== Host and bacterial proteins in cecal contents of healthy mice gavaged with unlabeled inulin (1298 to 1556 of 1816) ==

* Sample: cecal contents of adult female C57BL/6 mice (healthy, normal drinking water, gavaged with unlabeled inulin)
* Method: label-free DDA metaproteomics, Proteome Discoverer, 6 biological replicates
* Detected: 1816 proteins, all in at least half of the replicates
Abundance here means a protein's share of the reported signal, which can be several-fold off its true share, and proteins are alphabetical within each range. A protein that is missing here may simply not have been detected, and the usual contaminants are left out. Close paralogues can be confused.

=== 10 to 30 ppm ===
{"symbol": "A4V02_00315", "protein": "SusC/RagA family protein", "matched species": "Muribaculum intestinale"}
{"symbol": "A4V02_00485", "protein": "C4-type zinc ribbon domain-containing protein", "matched species": "Muribaculum intestinale"}
{"symbol": "A4V02_00700", "protein": "Cytosol nonspecific dipeptidase", "matched species": "Muribaculum intestinale"}
{"symbol": "A4V02_04785", "protein": "Trigger_N domain-containing protein", "matched species": "Muribaculum intestinale"}
{"symbol": "A4V02_04895", "protein": "2-oxoacid:ferredoxin oxidoreductase subunit beta", "matched species": "Muribaculum intestinale"}
{"symbol": "A4V02_05130", "protein": "Superoxide dismutase", "matched species": "Muribaculum intestinale"}
{"symbol": "A4V02_07315", "protein": "Enoyl-[acyl-carrier-protein] reductase", "matched species": "Muribaculum intestinale"}
{"symbol": "A4V02_07640", "protein": "RagB/SusD family nutrient uptake outer membrane protein", "matched species": "Muribaculum intestinale"}
{"symbol": "A4V02_08130", "protein": "TPR_REGION domain-containing protein", "matched species": "Muribaculum intestinale"}
{"symbol": "A4V02_08415", "protein": "TPR_REGION domain-containing protein", "matched species": "Muribaculum intestinale"}
{"symbol": "A4V02_08795", "protein": "Biopolymer transporter ExbD", "matched species": "Muribaculum intestinale"}
{"symbol": "A4V02_09210", "protein": "OmpA-like domain-containing protein", "matched species": "Muribaculum intestinale"}
{"symbol": "A4V02_10675", "protein": "Peptidyl-prolyl cis-trans isomerase", "matched species": "Muribaculum intestinale"}
{"symbol": "A4V02_13025", "protein": "Leucine-rich repeat domain-containing protein", "matched species": "Muribaculum intestinale"}
{"symbol": "A4V02_13100", "protein": "Uncharacterized protein", "matched species": "Muribaculum intestinale"}
{"symbol": "A4V02_13120", "protein": "SusC/RagA family protein", "matched species": "Muribaculum intestinale"}
{"symbol": "A4V03_01045", "protein": "Nucleotidyltransferase", "matched species": "Bacteroides caecimuris"}
{"symbol": "A4V03_07230", "protein": "3-phosphoglycerate dehydrogenase", "matched species": "Bacteroides caecimuris"}
{"symbol": "A4V03_08325", "protein": "ATPase", "matched species": "Bacteroides caecimuris"}
{"symbol": "A4V03_12845", "protein": "AraC family transcriptional regulator", "matched species": "Bacteroides caecimuris"}
{"symbol": "AALO17_20480", "protein": "dTDP-4-dehydrorhamnose 3,5-epimerase", "matched species": "Faecalibaculum rodentium"}
{"symbol": "Acat2", "protein": "Acetyl-CoA acetyltransferase, cytosolic", "matched species": "Mus musculus"}
{"symbol": "Acod1", "protein": "Cis-aconitate decarboxylase", "matched species": "Mus musculus"}
{"symbol": "Adh5", "protein": "Alcohol dehydrogenase class-3", "matched species": "Mus musculus"}
{"symbol": "Akr1c13", "protein": "Aldo-keto reductase family 1 member C13", "matched species": "Mus musculus"}
{"symbol": "Amuc_0017", "protein": "Glycosyl hydrolase family 109 protein 1", "matched species": "Akkermansia muciniphila"}
{"symbol": "Amuc_0067", "protein": "GatB/YqeY domain protein", "matched species": "Akkermansia muciniphila"}
{"symbol": "Amuc_0155", "protein": "Phosphoglucomutase/phosphomannomutase alpha/beta/alpha domain I", "matched species": "Akkermansia muciniphila"}
{"symbol": "Amuc_0816", "protein": "Beta sliding clamp", "matched species": "Akkermansia muciniphila"}
{"symbol": "Amuc_1283", "protein": "Outer membrane autotransporter barrel domain protein", "matched species": "Akkermansia muciniphila"}
{"symbol": "Amuc_1327", "protein": "3-oxoacyl-[acyl-carrier-protein] synthase 2", "matched species": "Akkermansia muciniphila"}
{"symbol": "Amuc_1577", "protein": "DNA-directed RNA polymerase, omega subunit", "matched species": "Akkermansia muciniphila"}
{"symbol": "Amuc_1589", "protein": "Aminotransferase", "matched species": "Akkermansia muciniphila"}
{"symbol": "Anxa13", "protein": "Annexin A13", "matched species": "Mus musculus"}
{"symbol": "Anxa5", "protein": "Annexin A5", "matched species": "Mus musculus"}
{"symbol": "Apbb1ip", "protein": "Amyloid beta A4 precursor protein-binding family B member 1-interacting protein", "matched species": "Mus musculus"}
{"symbol": "App", "protein": "Amyloid-beta precursor protein", "matched species": "Mus musculus"}
{"symbol": "Arg1", "protein": "Arginase-1", "matched species": "Mus musculus"}
{"symbol": "atpB", "protein": "V-type ATP synthase beta chain", "matched species": "Olsenella profusa"}
{"symbol": "AUL39_06170", "protein": "Cold-shock protein", "matched species": "Tractidigestivibacter scatoligenes"}
{"symbol": "Azgp1", "protein": "Zinc-alpha-2-glycoprotein", "matched species": "Mus musculus"}
{"symbol": "BACFIN_04701", "protein": "Succinate dehydrogenase/fumarate reductase iron-sulfur subunit", "matched species": "Bacteroides finegoldii"}
{"symbol": "BACFIN_05080", "protein": "Putative RNA polymerase-binding protein DksA", "matched species": "Bacteroides finegoldii"}
{"symbol": "BO225_00390", "protein": "Nucleotide-binding protein BO225_00390", "matched species": "Dubosiella newyorkensis"}
{"symbol": "BO225_01430", "protein": "SASA domain-containing protein", "matched species": "Dubosiella newyorkensis"}
{"symbol": "BO225_01825", "protein": "RNAP delta factor", "matched species": "Dubosiella newyorkensis"}
{"symbol": "BO225_01915", "protein": "Peptide ABC transporter substrate-binding protein", "matched species": "Dubosiella newyorkensis"}
{"symbol": "BO225_01975", "protein": "UDP-N-acetylglucosamine diphosphorylase", "matched species": "Dubosiella newyorkensis"}
{"symbol": "BO225_02470", "protein": "Aspartate/aromatic aminotransferase", "matched species": "Dubosiella newyorkensis"}
{"symbol": "BO225_02545", "protein": "Uncharacterized protein", "matched species": "Dubosiella newyorkensis"}
{"symbol": "BO225_02810", "protein": "Inorganic pyrophosphatase", "matched species": "Dubosiella newyorkensis"}
{"symbol": "BO225_03210", "protein": "Transcriptional regulator", "matched species": "Dubosiella newyorkensis"}
{"symbol": "BO225_03340", "protein": "MerR family transcriptional regulator", "matched species": "Dubosiella newyorkensis"}
{"symbol": "BO225_03805", "protein": "6-phospho-beta-glucosidase", "matched species": "Dubosiella newyorkensis"}
{"symbol": "BO225_04195", "protein": "Aconitate hydratase A", "matched species": "Dubosiella newyorkensis"}
{"symbol": "BO225_05900", "protein": "PTS lactose transporter subunit IIA", "matched species": "Dubosiella newyorkensis"}
{"symbol": "BO225_06745", "protein": "Peptidase C69", "matched species": "Dubosiella newyorkensis"}
{"symbol": "BO225_07160", "protein": "Thioredoxin-disulfide reductase", "matched species": "Dubosiella newyorkensis"}
{"symbol": "BO225_07805", "protein": "Threonine synthase", "matched species": "Dubosiella newyorkensis"}
{"symbol": "BO225_08150", "protein": "Altronate oxidoreductase", "matched species": "Dubosiella newyorkensis"}
{"symbol": "BO225_09750", "protein": "Peptide ABC transporter substrate-binding protein", "matched species": "Dubosiella newyorkensis"}
{"symbol": "BO225_10275", "protein": "Aspartyl-tRNA amidotransferase", "matched species": "Dubosiella newyorkensis"}
{"symbol": "BO225_10430", "protein": "Amidohydrolase", "matched species": "Dubosiella newyorkensis"}
{"symbol": "BO225_10465", "protein": "Beta_elim_lyase domain-containing protein", "matched species": "Dubosiella newyorkensis"}
{"symbol": "BO225_11135", "protein": "Acetolactate synthase", "matched species": "Dubosiella newyorkensis"}
{"symbol": "BO225_11310", "protein": "Uncharacterized protein", "matched species": "Dubosiella newyorkensis"}
{"symbol": "Bpnt1", "protein": "3'(2'),5'-bisphosphate nucleotidase 1", "matched species": "Mus musculus"}
{"symbol": "Bst1", "protein": "ADP-ribosyl cyclase/cyclic ADP-ribose hydrolase 2", "matched species": "Mus musculus"}
{"symbol": "BT_0517", "protein": "Flavodoxin", "matched species": "Bacteroides thetaiotaomicron"}
{"symbol": "BT_0631a", "protein": "Winged helix-turn-helix domain-containing protein", "matched species": "Bacteroides thetaiotaomicron"}
{"symbol": "BT_0645", "protein": "OMP_b-brl domain-containing protein", "matched species": "Bacteroides thetaiotaomicron"}
{"symbol": "BT_0914a", "protein": "DUF4295 domain-containing protein", "matched species": "Bacteroides thetaiotaomicron"}
{"symbol": "BT_1499", "protein": "DNA-binding protein HU", "matched species": "Bacteroides thetaiotaomicron"}
{"symbol": "BT_3771", "protein": "3-oxoacyl-[acyl-carrier-protein] reductase", "matched species": "Bacteroides thetaiotaomicron"}
{"symbol": "BT_4240", "protein": "APH domain-containing protein", "matched species": "Bacteroides thetaiotaomicron"}
{"symbol": "BT_4368", "protein": "TPR_REGION domain-containing protein", "matched species": "Bacteroides thetaiotaomicron"}
{"symbol": "BXY_43460", "protein": "Ferritin", "matched species": "Bacteroides xylanisolvens"}
{"symbol": "carA", "protein": "Carbamoyl-phosphate synthase small chain", "matched species": "Dubosiella newyorkensis"}
{"symbol": "Cct3", "protein": "T-complex protein 1 subunit gamma", "matched species": "Mus musculus"}
{"symbol": "Chchd3", "protein": "MICOS complex subunit Mic19", "matched species": "Mus musculus"}
{"symbol": "Ckap4", "protein": "Cytoskeleton-associated protein 4", "matched species": "Mus musculus"}
{"symbol": "Ckb", "protein": "Creatine kinase B-type", "matched species": "Mus musculus"}
{"symbol": "Cltc", "protein": "Clathrin heavy chain 1", "matched species": "Mus musculus"}
{"symbol": "Clu", "protein": "Clusterin", "matched species": "Mus musculus"}
{"symbol": "Coro1c", "protein": "Coronin-1C", "matched species": "Mus musculus"}
{"symbol": "Cox6b1", "protein": "Cytochrome c oxidase subunit 6B1", "matched species": "Mus musculus"}
{"symbol": "Cox6c", "protein": "Cytochrome c oxidase subunit 6C", "matched species": "Mus musculus"}
{"symbol": "Cox7a2", "protein": "Cytochrome c oxidase subunit 7A2, mitochondrial", "matched species": "Mus musculus"}
{"symbol": "Cox7c", "protein": "Cytochrome c oxidase subunit 7C, mitochondrial", "matched species": "Mus musculus"}
{"symbol": "Cpa2", "protein": "Carboxypeptidase A2", "matched species": "Mus musculus"}
{"symbol": "Cs", "protein": "Citrate synthase, mitochondrial", "matched species": "Mus musculus"}
{"symbol": "Ctsg", "protein": "Cathepsin G", "matched species": "Mus musculus"}
{"symbol": "Cttn", "protein": "Src substrate cortactin", "matched species": "Mus musculus"}
{"symbol": "Cyc1", "protein": "Cytochrome c1, heme protein, mitochondrial", "matched species": "Mus musculus"}
{"symbol": "cysS", "protein": "Cysteine--tRNA ligase", "matched species": "Dubosiella newyorkensis"}
{"symbol": "D7W50_02935", "protein": "Glucosamine-6-phosphate deaminase", "matched species": "Bacteroides caecimuris"}
{"symbol": "Ddx3x", "protein": "ATP-dependent RNA helicase DDX3X", "matched species": "Mus musculus"}
{"symbol": "Ddx5", "protein": "Probable ATP-dependent RNA helicase DDX5", "matched species": "Mus musculus"}
{"symbol": "Dld", "protein": "Dihydrolipoyl dehydrogenase, mitochondrial", "matched species": "Mus musculus"}
{"symbol": "dnaJ", "protein": "Chaperone protein DnaJ", "matched species": "Dubosiella newyorkensis"}
{"symbol": "EAE_21680", "protein": "Acid phosphatase", "matched species": "Klebsiella aerogenes"}
{"symbol": "Echs1", "protein": "Enoyl-CoA hydratase, mitochondrial", "matched species": "Mus musculus"}
{"symbol": "ECL_03695", "protein": "Heat shock protein Hsp20", "matched species": "Enterobacter cloacae"}
{"symbol": "efp", "protein": "Elongation factor P", "matched species": "Bacteroides salyersiae"}
{"symbol": "Eif3h", "protein": "Eukaryotic translation initiation factor 3 subunit H", "matched species": "Mus musculus"}
{"symbol": "Eif3i", "protein": "Eukaryotic translation initiation factor 3 subunit I", "matched species": "Mus musculus"}
{"symbol": "Eif4a3", "protein": "Eukaryotic initiation factor 4A-III", "matched species": "Mus musculus"}
{"symbol": "Eif4h", "protein": "Eukaryotic translation initiation factor 4H", "matched species": "Mus musculus"}
{"symbol": "Elavl1", "protein": "ELAV-like protein 1", "matched species": "Mus musculus"}
{"symbol": "Eps8l3", "protein": "Epidermal growth factor receptor kinase substrate 8-like protein 3", "matched species": "Mus musculus"}
{"symbol": "Ewsr1", "protein": "RNA-binding protein EWS", "matched species": "Mus musculus"}
{"symbol": "EZ315_01395", "protein": "Seryl-tRNA synthetase", "matched species": "Duncaniella freteri"}
{"symbol": "EZ315_02300", "protein": "Biopolymer transporter ExbD", "matched species": "Duncaniella freteri"}
{"symbol": "F13a1", "protein": "Coagulation factor XIII A chain", "matched species": "Mus musculus"}
{"symbol": "Fasn", "protein": "Fatty acid synthase", "matched species": "Mus musculus"}
{"symbol": "Fetub", "protein": "Fetuin-B", "matched species": "Mus musculus"}
{"symbol": "frr", "protein": "Ribosome-recycling factor", "matched species": "Akkermansia muciniphila"}
{"symbol": "ftsH", "protein": "ATP-dependent zinc metalloprotease FtsH", "matched species": "Dubosiella newyorkensis"}
{"symbol": "G3bp1", "protein": "Ras GTPase-activating protein-binding protein 1", "matched species": "Mus musculus"}
{"symbol": "Ganab", "protein": "Neutral alpha-glucosidase AB", "matched species": "Mus musculus"}
{"symbol": "Gfpt1", "protein": "Glutamine--fructose-6-phosphate aminotransferase [isomerizing] 1", "matched species": "Mus musculus"}
{"symbol": "Gfus", "protein": "GDP-L-fucose synthase", "matched species": "Mus musculus"}
{"symbol": "glpK", "protein": "Glycerol kinase", "matched species": "Dubosiella newyorkensis"}
{"symbol": "gltX", "protein": "Glutamate--tRNA ligase", "matched species": "Bacteroides caecimuris"}
{"symbol": "Got1", "protein": "Aspartate aminotransferase, cytoplasmic", "matched species": "Mus musculus"}
{"symbol": "Gpx1", "protein": "Glutathione peroxidase 1", "matched species": "Mus musculus"}
{"symbol": "Gpx2", "protein": "Glutathione peroxidase 2", "matched species": "Mus musculus"}
{"symbol": "groEL", "protein": "Chaperonin GroEL", "matched species": "Bacteroides thetaiotaomicron"}
{"symbol": "Gsdmc2", "protein": "Gasdermin-C2", "matched species": "Mus musculus"}
{"symbol": "Gstm2", "protein": "Glutathione S-transferase Mu 2", "matched species": "Mus musculus"}
{"symbol": "Hagh", "protein": "Hydroxyacylglutathione hydrolase, mitochondrial", "matched species": "Mus musculus"}
{"symbol": "Hao2", "protein": "2-Hydroxyacid oxidase 2", "matched species": "Mus musculus"}
{"symbol": "hisD", "protein": "Histidinol dehydrogenase", "matched species": "Dubosiella newyorkensis"}
{"symbol": "Hmgb1", "protein": "High mobility group protein B1", "matched species": "Mus musculus"}
{"symbol": "Hnrnpa3", "protein": "Heterogeneous nuclear ribonucleoprotein A3", "matched species": "Mus musculus"}
{"symbol": "Hnrnpab", "protein": "Heterogeneous nuclear ribonucleoprotein A/B", "matched species": "Mus musculus"}
{"symbol": "Hnrnpl", "protein": "Heterogeneous nuclear ribonucleoprotein L", "matched species": "Mus musculus"}
{"symbol": "Hprt1", "protein": "Hypoxanthine-guanine phosphoribosyltransferase", "matched species": "Mus musculus"}
{"symbol": "Hrg", "protein": "Histidine-rich glycoprotein", "matched species": "Mus musculus"}
{"symbol": "Ifi211", "protein": "Interferon-activable protein 211", "matched species": "Mus musculus"}
{"symbol": "Ighv1-61", "protein": "Ig heavy chain V region 3", "matched species": "Mus musculus"}
{"symbol": "Ighv3-6", "protein": "Ig heavy chain V region 3-6", "matched species": "Mus musculus"}
{"symbol": "ileS", "protein": "Isoleucine--tRNA ligase", "matched species": "Dubosiella newyorkensis"}
{"symbol": "Impa1", "protein": "Inositol monophosphatase 1", "matched species": "Mus musculus"}
{"symbol": "Lamp1", "protein": "Lysosome-associated membrane glycoprotein 1", "matched species": "Mus musculus"}
{"symbol": "Lasp1", "protein": "LIM and SH3 domain protein 1", "matched species": "Mus musculus"}
{"symbol": "leuS", "protein": "Leucine--tRNA ligase", "matched species": "Dubosiella newyorkensis"}
{"symbol": "Lgals1", "protein": "Galectin-1", "matched species": "Mus musculus"}
{"symbol": "Lmna", "protein": "Prelamin-A/C", "matched species": "Mus musculus"}
{"symbol": "Lsp1", "protein": "Lymphocyte-specific protein 1", "matched species": "Mus musculus"}
{"symbol": "lysS", "protein": "Lysine--tRNA ligase", "matched species": "Muribaculum intestinale"}
{"symbol": "Manf", "protein": "Mesencephalic astrocyte-derived neurotrophic factor", "matched species": "Mus musculus"}
{"symbol": "Matr3", "protein": "Matrin-3", "matched species": "Mus musculus"}
{"symbol": "mreB", "protein": "Cell shape-determining protein MreB", "matched species": "Muribaculum intestinale"}
{"symbol": "Mtco2", "protein": "Cytochrome c oxidase subunit 2", "matched species": "Mus musculus"}
{"symbol": "Mup2", "protein": "Major urinary protein 2", "matched species": "Mus musculus"}
{"symbol": "Myh14", "protein": "Myosin-14", "matched species": "Mus musculus"}
{"symbol": "Ncf4", "protein": "Neutrophil cytosol factor 4", "matched species": "Mus musculus"}
{"symbol": "Npepl1", "protein": "Probable aminopeptidase NPEPL1", "matched species": "Mus musculus"}
{"symbol": "nusA", "protein": "Transcription termination/antitermination protein NusA", "matched species": "Bacteroides thetaiotaomicron"}
{"symbol": "Ola1", "protein": "Obg-like ATPase 1", "matched species": "Mus musculus"}
{"symbol": "ompA", "protein": "Outer membrane protein A", "matched species": "Klebsiella pneumoniae"}
{"symbol": "Pcna", "protein": "Proliferating cell nuclear antigen", "matched species": "Mus musculus"}
{"symbol": "Pcnp", "protein": "PEST proteolytic signal-containing nuclear protein", "matched species": "Mus musculus"}
{"symbol": "Pdha1", "protein": "Pyruvate dehydrogenase E1 component subunit alpha, somatic form, mitochondrial", "matched species": "Mus musculus"}
{"symbol": "Pdhb", "protein": "Pyruvate dehydrogenase E1 component subunit beta, mitochondrial", "matched species": "Mus musculus"}
{"symbol": "Pfkp", "protein": "ATP-dependent 6-phosphofructokinase, platelet type", "matched species": "Mus musculus"}
{"symbol": "Pgp", "protein": "Glycerol-3-phosphate phosphatase", "matched species": "Mus musculus"}
{"symbol": "Phb2", "protein": "Prohibitin-2", "matched species": "Mus musculus"}
{"symbol": "Pnp", "protein": "Purine nucleoside phosphorylase", "matched species": "Mus musculus"}
{"symbol": "Por", "protein": "NADPH--cytochrome P450 reductase", "matched species": "Mus musculus"}
{"symbol": "Ppa1", "protein": "Inorganic pyrophosphatase", "matched species": "Mus musculus"}
{"symbol": "Prdx2", "protein": "Peroxiredoxin-2", "matched species": "Mus musculus"}
{"symbol": "proS", "protein": "Proline--tRNA ligase", "matched species": "Muribaculum intestinale"}
{"symbol": "Psma1", "protein": "Proteasome subunit alpha type-1", "matched species": "Mus musculus"}
{"symbol": "Psma2", "protein": "Proteasome subunit alpha type-2", "matched species": "Mus musculus"}
{"symbol": "Psma4", "protein": "Proteasome subunit alpha type-4", "matched species": "Mus musculus"}
{"symbol": "Psmb3", "protein": "Proteasome subunit beta type-3", "matched species": "Mus musculus"}
{"symbol": "Psmb4", "protein": "Proteasome subunit beta type-4", "matched species": "Mus musculus"}
{"symbol": "Psmc4", "protein": "26S proteasome regulatory subunit 6B", "matched species": "Mus musculus"}
{"symbol": "Psmd2", "protein": "26S proteasome non-ATPase regulatory subunit 2", "matched species": "Mus musculus"}
{"symbol": "Ptbp1", "protein": "Polypyrimidine tract-binding protein 1", "matched species": "Mus musculus"}
{"symbol": "purL", "protein": "Phosphoribosylformylglycinamidine synthase", "matched species": "Muribaculum intestinale"}
{"symbol": "Q91V76", "protein": "Ester hydrolase C11orf54 homolog", "matched species": "Mus musculus"}
{"symbol": "Rab1a", "protein": "Ras-related protein Rab-1A", "matched species": "Mus musculus"}
{"symbol": "Rab1b", "protein": "Ras-related protein Rab-1B", "matched species": "Mus musculus"}
{"symbol": "Rab5c", "protein": "Ras-related protein Rab-5C", "matched species": "Mus musculus"}
{"symbol": "Rack1", "protein": "Small ribosomal subunit protein RACK1", "matched species": "Mus musculus"}
{"symbol": "recA", "protein": "Protein RecA", "matched species": "Muribaculum intestinale"}
{"symbol": "rimM", "protein": "Ribosome maturation factor RimM", "matched species": "Dubosiella newyorkensis"}
{"symbol": "Rpl13", "protein": "Large ribosomal subunit protein eL13", "matched species": "Mus musculus"}
{"symbol": "Rpl18", "protein": "Large ribosomal subunit protein eL18", "matched species": "Mus musculus"}
{"symbol": "Rpl26", "protein": "Large ribosomal subunit protein uL24", "matched species": "Mus musculus"}
{"symbol": "Rpl3", "protein": "Large ribosomal subunit protein uL3", "matched species": "Mus musculus"}
{"symbol": "Rpl4", "protein": "Large ribosomal subunit protein uL4", "matched species": "Mus musculus"}
{"symbol": "rplB", "protein": "50S ribosomal protein L2", "matched species": "Klebsiella aerogenes"}
{"symbol": "rplF", "protein": "50S ribosomal protein L6", "matched species": "Enterobacter cloacae"}
{"symbol": "rplP", "protein": "50S ribosomal protein L16", "matched species": "Lancefieldella parvula"}
{"symbol": "Rplp0", "protein": "Large ribosomal subunit protein uL10", "matched species": "Mus musculus"}
{"symbol": "rplQ", "protein": "50S ribosomal protein L17", "matched species": "Bacteroides finegoldii"}
{"symbol": "rplX", "protein": "50S ribosomal protein L24", "matched species": "Duncaniella freteri"}
{"symbol": "rpoA", "protein": "DNA-directed RNA polymerase subunit alpha", "matched species": "Akkermansia muciniphila"}
{"symbol": "Rps16", "protein": "Small ribosomal subunit protein uS9", "matched species": "Mus musculus"}
{"symbol": "Rps17", "protein": "Small ribosomal subunit protein eS17", "matched species": "Mus musculus"}
{"symbol": "Rps19", "protein": "Small ribosomal subunit protein eS19", "matched species": "Mus musculus"}
{"symbol": "Rps23", "protein": "Small ribosomal subunit protein uS12", "matched species": "Mus musculus"}
{"symbol": "Rps4x", "protein": "Small ribosomal subunit protein eS4", "matched species": "Mus musculus"}
{"symbol": "Rps7", "protein": "Small ribosomal subunit protein eS7", "matched species": "Mus musculus"}
{"symbol": "Rps9", "protein": "Small ribosomal subunit protein uS4", "matched species": "Mus musculus"}
{"symbol": "rpsC", "protein": "30S ribosomal protein S3", "matched species": "Bacteroides salyersiae"}
{"symbol": "rpsI", "protein": "30S ribosomal protein S9", "matched species": "Bacteroides salyersiae"}
{"symbol": "rpsR", "protein": "30S ribosomal protein S18", "matched species": "Dubosiella newyorkensis"}
{"symbol": "rpsR", "protein": "30S ribosomal protein S18", "matched species": "Muribaculum intestinale"}
{"symbol": "Rrbp1", "protein": "Ribosome-binding protein 1", "matched species": "Mus musculus"}
{"symbol": "S100a11", "protein": "Protein S100-A11", "matched species": "Mus musculus"}
{"symbol": "SAMN05444349_10299", "protein": "2-oxoglutarate ferredoxin oxidoreductase subunit beta", "matched species": "Bacteroides faecichinchillae"}
{"symbol": "Sdha", "protein": "Succinate dehydrogenase [ubiquinone] flavoprotein subunit, mitochondrial", "matched species": "Mus musculus"}
{"symbol": "serC", "protein": "Phosphoserine aminotransferase", "matched species": "Dubosiella newyorkensis"}
{"symbol": "Sh3bgrl", "protein": "Adapter Sh3bgrl", "matched species": "Mus musculus"}
{"symbol": "Slc5a1", "protein": "Sodium/glucose cotransporter 1", "matched species": "Mus musculus"}
{"symbol": "Spint2", "protein": "Kunitz-type protease inhibitor 2", "matched species": "Mus musculus"}
{"symbol": "Sri", "protein": "Sorcin", "matched species": "Mus musculus"}
{"symbol": "Stat1", "protein": "Signal transducer and activator of transcription 1", "matched species": "Mus musculus"}
{"symbol": "Stom", "protein": "Stomatin", "matched species": "Mus musculus"}
{"symbol": "Suclg1", "protein": "Succinate--CoA ligase [ADP/GDP-forming] subunit alpha, mitochondrial", "matched species": "Mus musculus"}
{"symbol": "sufC", "protein": "Fe-S cluster assembly ATPase SufC", "matched species": "Muribaculum intestinale"}
{"symbol": "Sumo2", "protein": "Small ubiquitin-related modifier 2", "matched species": "Mus musculus"}
{"symbol": "Tagln", "protein": "Transgelin", "matched species": "Mus musculus"}
{"symbol": "Tagln2", "protein": "Transgelin-2", "matched species": "Mus musculus"}
{"symbol": "Tardbp", "protein": "TAR DNA-binding protein 43", "matched species": "Mus musculus"}
{"symbol": "Tars1", "protein": "Threonine--tRNA ligase 1, cytoplasmic", "matched species": "Mus musculus"}
{"symbol": "Tbcb", "protein": "Tubulin-folding cofactor B", "matched species": "Mus musculus"}
{"symbol": "Tmsb4x", "protein": "Thymosin beta-4", "matched species": "Mus musculus"}
{"symbol": "Tpd52", "protein": "Tumor protein D52", "matched species": "Mus musculus"}
{"symbol": "Tpm1", "protein": "Tropomyosin alpha-1 chain", "matched species": "Mus musculus"}
{"symbol": "Tpm3", "protein": "Tropomyosin alpha-3 chain", "matched species": "Mus musculus"}
{"symbol": "Trim28", "protein": "Transcription intermediary factor 1-beta", "matched species": "Mus musculus"}
{"symbol": "trpB", "protein": "Tryptophan synthase beta chain", "matched species": "Muribaculum intestinale"}
{"symbol": "Upf1", "protein": "Regulator of nonsense transcripts 1", "matched species": "Mus musculus"}
{"symbol": "Uqcrc1", "protein": "Cytochrome b-c1 complex subunit 1, mitochondrial", "matched species": "Mus musculus"}
{"symbol": "Wipf1", "protein": "WAS/WASL-interacting protein family member 1", "matched species": "Mus musculus"}

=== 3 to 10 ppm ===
{"gene": "A4V02_00575", "description": "RagB/SusD family nutrient uptake outer membrane protein", "organism": "Muribaculum intestinale"}
{"gene": "A4V02_13680", "description": "DUF4295 domain-containing protein", "organism": "Muribaculum intestinale"}
{"gene": "A4V03_17700", "description": "AsnC family transcriptional regulator", "organism": "Bacteroides caecimuris"}
{"gene": "Atp5mg", "description": "ATP synthase F(0) complex subunit g, mitochondrial", "organism": "Mus musculus"}
{"gene": "BO225_04300", "description": "Ornithine carbamoyltransferase", "organism": "Dubosiella newyorkensis"}
{"gene": "BT_1038", "description": "Putative secreted endoglycosidase", "organism": "Bacteroides thetaiotaomicron"}
{"gene": "Cd177", "description": "CD177 antigen", "organism": "Mus musculus"}
{"gene": "Cd5l", "description": "CD5 antigen-like", "organism": "Mus musculus"}
{"gene": "Ddx39b", "description": "Spliceosome RNA helicase Ddx39b", "organism": "Mus musculus"}
{"gene": "Dhrs11", "description": "Dehydrogenase/reductase SDR family member 11", "organism": "Mus musculus"}
{"gene": "Egfr", "description": "Epidermal growth factor receptor", "organism": "Mus musculus"}
{"gene": "EZ315_03875", "description": "Tetratricopeptide repeat protein", "organism": "Duncaniella freteri"}
{"gene": "Kctd12", "description": "BTB/POZ domain-containing protein KCTD12", "organism": "Mus musculus"}
{"gene": "Pak2", "description": "Serine/threonine-protein kinase PAK 2", "organism": "Mus musculus"}
{"gene": "Psma5", "description": "Proteasome subunit alpha type-5", "organism": "Mus musculus"}
{"gene": "Snrnp70", "description": "U1 small nuclear ribonucleoprotein 70 kDa", "organism": "Mus musculus"}
{"gene": "Tmod3", "description": "Tropomodulin-3", "organism": "Mus musculus"}
{"gene": "Treh", "description": "Trehalase", "organism": "Mus musculus"}